**Lipids of mouse mPDAC1 pancreatic cancer cells in tumour interstitial fluid medium with BSA vehicle (rows 1–348 of 696)**

mPDAC1 is a mouse pancreatic ductal adenocarcinoma cell line carrying Kras G12D and Trp53 loss. The cells were grown in TIFM, a culture medium formulated to match nutrient levels in pancreatic tumour interstitial fluid, which is notably low in arginine. They were treated for 24 hours with fatty acid-free bovine serum albumin as a vehicle control, and their lipids were profiled by reversed-phase LC-MS/MS in positive ion mode.

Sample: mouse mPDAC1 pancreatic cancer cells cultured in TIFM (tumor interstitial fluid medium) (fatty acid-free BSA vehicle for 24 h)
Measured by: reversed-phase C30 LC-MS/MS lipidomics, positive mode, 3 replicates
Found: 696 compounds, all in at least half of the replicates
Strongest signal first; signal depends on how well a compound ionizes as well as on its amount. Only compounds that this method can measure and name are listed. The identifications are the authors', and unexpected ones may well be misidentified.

1. PC 18:1_16:0
2. PC 14:0_16:0
3. PC 18:1_18:1
4. PC 32:0
5. SM 34:1;O2
6. PC 18:1_18:0
7. PC 18:2_16:0
8. PE 18:0_20:4
9. PC 16:1_18:1
10. PC 20:4_18:1
11. PC 38:5
12. PC 36:3
13. PC 18:2_18:1
14. PC 16:0_16:1
15. PE P-16:0/20:4
16. PC 18:1_20:1
17. PE 36:1
18. PE 36:2
19. SM 42:2;O2
20. LPE 20:4
21. PE 34:1
22. PC 36:4
23. PE P-16:0/22:5
24. PC 16:0_18:0
25. PC 40:5
26. CE 20:4
27. PE 18:1_20:4
28. HexCer 18:1;O2/16:0
29. SM 34:0;O2
30. PC 16:0_22:6
31. PC 22:6_16:0
32. CE 18:1
33. PE 20:4_16:0
34. PC 22:5_18:0
35. SM 42:3;O2
36. PE-Cer 18:1;O2/19:0
37. CE 18:2
38. HexCer 18:1;O2/24:0
39. PE P-14:0/22:5
40. SM 34:2;O2
41. PC 38:4
42. CE 22:6
43. PE 21:1_15:1
44. PC O-34:1
45. TG 16:0_16:0_18:1
46. PC 30:1
47. PC 40:6
48. PC 33:2
49. TG 16:0_18:1_18:1
50. PC 34:2
51. PC 14:0_14:0
52. PC O-16:1/18:0
53. HexCer 18:1;O2/22:0
54. SM 36:1;O2
55. PE P-16:0/22:6
56. PE 38:3
57. PE P-18:0_16:1
58. PA O-18:2_18:1
59. TG 16:0_18:1_20:1
60. PC O-35:5
61. PE P-18:0_20:4
62. TG 12:0_18:0_22:1
63. PC O-36:5
64. PC 34:3
65. LPE 22:6
66. HexCer 18:1;O2/24:1
67. PC 35:1
68. LPE 22:5
69. TG 14:1_20:4_22:1
70. PC 38:3
71. PE P-14:0_20:4
72. PC 34:4
73. PC 16:1_16:1
74. LPC 18:1
75. PC 33:3
76. SM 33:1;O2
77. PE 36:3
78. PC 32:2
79. PC O-32:0
80. PC O-36:4
81. PE 34:2
82. PC 33:1
83. TG 14:0_16:0_18:1
84. PC 20:4_18:0
85. PC 42:8
86. Cer 18:1;O2/24:1
87. PE 40:7
88. LPE 18:1
89. PC 37:2
90. PC O-32:2
91. SM 32:1;O2
92. HexCer 36:4;O2
93. PE 32:1
94. PE P-16:0_22:4
95. LPC O-16:2
96. PE 40:6
97. TG 18:1_18:1_18:1
98. SM 18:1;O2/24:1
99. PE 18:1_20:5
100. PC 40:2
101. TG 16:0_18:0_20:1
102. PC 33:0
103. PE 18:0_20:5
104. SM 18:1;O2/16:0
105. TG 14:0_16:0_18:0
106. PC 32:1
107. Coenzyme Q9
108. PC 31:0
109. SM 41:1;O2
110. TG 18:0_18:1_20:1
111. PC 38:1
112. TG 12:0_18:1_26:4
113. CE 16:1
114. SM 18:1;O2/18:3
115. PS 36:1
116. Cer 18:1;O2/22:0
117. PC O-38:5
118. LPC P-18:2
119. PC 35:2
120. CE 20:3
121. PE 38:2
122. PE P-18:1/18:2
123. PC O-32:1
124. CE 16:0
125. Cer 18:2;O2/24:0
126. TG 16:0_16:0_18:0
127. PE 35:1
128. LPE 22:4
129. PC O-39:10
130. TG 18:1_18:3_20:1
131. PE O-38:5
132. SM 41:2;O2
133. PC 20:4_17:0
134. PE 40:5
135. TG 19:0_39:6
136. PC 33:4
137. TG 12:1_18:1_22:0
138. PI 18:0_20:4
139. PC 39:5
140. PE O-38:8
141. TG 18:1_20:1_22:5
142. TG 18:0_18:0_20:3
143. PE P-18:1/18:1
144. TG 14:0_16:1_18:1
145. PE 37:4
146. PE 18:0_20:3
147. PC O-34:4
148. LPC P-16:1
149. SM 18:1;O2/24:3
150. TG 20:4_38:4
151. TG 14:1_20:0_20:3
152. Cer 18:2;O2/24:1
153. TG 18:0_18:1_18:2
154. PC 42:5
155. PC 36:0
156. TG 18:0_18:1_20:4
157. LPC P-20:5
158. PE P-16:0_18:2
159. SM 36:2;O2
160. PE 38:5
161. PE P-18:0_22:6
162. CE 22:5
163. TG 16:0_18:2_20:4
164. PE P-16:0/20:3
165. PC 42:9
166. TG 16:1_16:1_18:1
167. Hex2Cer 18:1;O2/16:0
168. SM 38:1;O2
169. PE P-18:0_22:5
170. LPC 28:0
171. PE P-16:0/20:5
172. TG 7:0_20:3_29:1
173. TG 16:0_18:0_18:0
174. TG 16:0_18:0_20:4
175. TG 18:1_18:2_22:5
176. TG 16:1_18:0_18:3
177. PC 42:1
178. PC 40:3
179. PE 35:2
180. SM 18:1;O2/24:2
181. SM 18:2;O2/24:1
182. CE 20:1
183. LPE 20:3
184. PE 36:4
185. TG 18:1_18:3_22:1
186. PC 37:4
187. PC 42:10
188. PE-Cer 18:2;O2/19:0
189. LPC P-18:1
190. TG 14:0_18:1_24:3
191. PE P-15:0_20:4
192. TG 18:0_22:4_22:5
193. PC 42:2
194. PC 40:4
195. PE P-18:0/18:1
196. LPC 18:2
197. PE P-16:0_16:1
198. PC 42:7
199. SM 18:1;O2/18:0
200. SM 40:3;O2
201. PC 37:3
202. LPC 22:6
203. TG 14:0_16:0_16:0
204. PC 15:1_20:4
205. TG 16:0_16:0_17:1
206. TG 14:0_18:0_20:3
207. PC 20:4_19:0
208. TG 18:0_34:1
209. Cer 18:0;O2/16:0
210. SM 38:2;O2
211. TG 18:1_18:3_22:5
212. Cer 18:2;O2/16:0
213. TG 18:1_20:3_22:5
214. SM 40:1;O2
215. PC O-38:6
216. TG 13:1_18:1_23:2
217. Coenzyme Q10
218. PC O-14:1/16:0
219. CE 18:3
220. PC 40:7
221. TG 18:0_34:2
222. TG 18:0_18:0_22:5
223. PE P-20:3_20:4
224. PE P-18:1_22:4
225. SM 39:1;O2
226. PC O-40:6
227. LPC P-22:6
228. PE 19:1_20:4
229. PE 33:1
230. TG 18:0_18:1_18:3
231. LPC 20:3
232. PC 42:6
233. PC 35:4
234. PE O-36:5
235. HexCer 18:2;O2/24:0
236. PC 44:8
237. PC 20:5_17:1
238. PC O-36:3
239. PC 16:0_15:1
240. SM 41:3;O2
241. LPE 20:5
242. PE P-17:0_20:4
243. SPB 20:0;O2
244. SM 40:0;O2
245. PE P-14:0/22:4
246. SM 36:3;O2
247. TG 16:0_17:1_18:1
248. HexCer 44:1;O2
249. PC O-36:2
250. SM 42:4;O2
251. CE 22:4
252. TG P-8:0_10:0_20:4
253. TG 16:1_22:4_22:5
254. LPC P-18:3
255. PC 37:5
256. PC 42:4
257. PE P-18:1/20:4
258. PE 20:4_16:1
259. SM 42:1;O2
260. TG 18:1_20:0_20:2
261. Cer 18:2;O2/22:0
262. TG 16:1_20:0_20:0
263. TG 14:0_17:1_18:1
264. PE O-18:2_20:2
265. PE P-14:0/22:6
266. CE 20:2
267. PE 20:0_20:4
268. Cer 18:1;O2/23:0
269. LPC 29:0
270. PC P-37:9
271. PC O-34:2
272. PE P-18:0_22:4
273. TG 16:3_18:0_20:0
274. SM 22:1;O3
275. HexCer 38:1;O2
276. TG 18:1_22:3_22:4
277. PC 44:9
278. PC 17:0_18:1
279. LPC 22:4
280. PE 38:1
281. PC O-41:11
282. PC 37:6
283. HexCer 18:2;O2/24:1
284. PC 18:1_17:2
285. PE 20:5_16:0
286. PC 39:9
287. PC 38:6
288. LPC P-16:2
289. TG 14:1_20:4_21:1
290. PE 42:8
291. PE 32:0
292. LPE 19:1
293. PC 39:2
294. PE 37:2
295. HexCer 18:1;O2/22:1
296. PC O-20:4/18:0
297. TG 18:0_18:0_20:4
298. PE O-40:5
299. PE 19:0_20:4
300. PE P-17:1/20:4
301. SM 40:2;O2
302. PC 40:0
303. TG 54:1
304. PC 34:0
305. Cer 18:0;O2/24:1
306. TG 18:1_22:4_22:5
307. TG 16:1_17:1_18:1
308. TG 18:1_18:3_20:4
309. Cer 18:1;O2/16:0
310. PE O-38:4
311. CE 17:1
312. PC O-18:3/18:0
313. PE P-18:1_16:1
314. PE 34:0
315. PC O-38:4
316. SM 44:1;O2
317. TG 18:2_20:3_20:4
318. TG 20:6_22:0_22:4
319. PC O-34:0
320. SM 36:0;O2
321. TG 14:1_44:7
322. DG 18:1_18:2
323. TG 18:1_18:2_22:1
324. SM 37:1;O2
325. TG 16:1_22:5_24:6
326. TG 16:2_22:3_22:5
327. PE P-18:0_20:3
328. PE P-20:0_20:4
329. PE O-18:1_20:3
330. PC 38:0
331. HexCer 18:2;O2/22:0
332. PC 19:0_18:1
333. SM 43:4;O2
334. TG 17:1_18:1_18:1
335. PE 39:6
336. TG 20:1_36:2
337. PC 39:3
338. TG O-4:0_14:0_20:3
339. LPC 29:1
340. Cer 18:1;O2/18:0
341. LPC 18:0
342. PC O-37:8
343. SM 38:0;O2
344. TG 18:0_18:2_20:0
345. SM 41:4;O3
346. TG 16:0_20:3_22:1
347. TG 16:0_16:1_21:0
348. PE-Cer 16:1;O2/19:0

PC 18:1_16:0 leads the list, followed by other phosphatidylcholines, with sphingomyelin SM 34:1;O2 and arachidonoyl PE 18:0_20:4 also among the strongest signals. Positive-mode ionization favours choline-containing lipids, so the ranking reflects signal rather than relative amounts across lipid classes.